## MYO6 Myosin VI, Canis lupus [A0A5F4CB64]

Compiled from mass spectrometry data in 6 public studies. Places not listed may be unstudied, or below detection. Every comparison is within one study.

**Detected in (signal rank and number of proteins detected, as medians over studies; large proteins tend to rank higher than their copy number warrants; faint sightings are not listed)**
- MDCK cells (Canis lupus familiaris with Influenza A virus)  no. 410 of 1300 (1 study)
- SI-6 cells (Canis lupus familiaris with Influenza A virus)  no. 460 of 1300 (1 study)
- endothelial colony-forming cells  no. 1500 of 7200 (1 study)
- mammary tumor  no. 1300 of 2000 (1 study)

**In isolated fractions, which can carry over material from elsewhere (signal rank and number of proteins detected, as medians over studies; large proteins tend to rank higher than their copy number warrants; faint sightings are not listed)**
- MDCK cells, extracellular vesicles  no. 58 of 570 (1 study)
- ileum, mucus  no. 420 of 3100 (1 study)
- jejunum, mucus  no. 560 of 3500 (1 study)
- duodenum, mucus  no. 690 of 3300 (1 study)
- proximal colon, mucus  no. 780 of 3200 (1 study)
- cecum, mucus  no. 790 of 2700 (1 study)
- distal colon, mucus  no. 1100 of 3600 (1 study)

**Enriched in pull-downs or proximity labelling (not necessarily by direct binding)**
- streptavidin pull-downs from canine MDCK cells stably expressing OSBP-TurboID-HA vs streptavidin pull-downs from wild-type canine MDCK cells without TurboID | OSBP-TurboID vs wild-type cells without TurboID | 140-fold (n=3)